SHexCer 22:0

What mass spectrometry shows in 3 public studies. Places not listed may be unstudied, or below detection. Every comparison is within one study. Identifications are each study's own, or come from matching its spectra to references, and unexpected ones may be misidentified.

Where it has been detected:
• epididymal adipose tissue (Mus musculus) [1 study]
• cerebral cortex (Mus musculus) [1 study]
• liver (Mus musculus) [1 study]
• skeletal muscle (Mus musculus) [1 study]
• entorhinal cortex (Mus musculus) [1 study]
• primary visual cortex (Mus musculus) [1 study]

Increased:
• aged (112 weeks) vs young (8 weeks), in femoral muscle of male C57BL/6J mice: 1.7× (n=5)

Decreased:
• aged (112 weeks) vs young (8 weeks), in cerebral cortex of male C57BL/6J mice: 1.6× (n=5)